# Inosine-5'-monophosphate dehydrogenase (CTHT_0060430) in Chaetomium thermophilum [G0SF13]

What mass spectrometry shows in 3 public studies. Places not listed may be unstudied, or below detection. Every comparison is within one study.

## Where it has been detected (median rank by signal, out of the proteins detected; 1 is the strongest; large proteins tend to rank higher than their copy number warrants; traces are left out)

cultured cells — rank 220 of 5000 (1 study)
mycelium — rank 410 of 3700 (1 study)

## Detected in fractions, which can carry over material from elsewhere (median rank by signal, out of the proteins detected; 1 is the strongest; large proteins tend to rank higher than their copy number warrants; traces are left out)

cultured cells, high-molecular-weight SEC fractions — rank 45 of 3000 (1 study)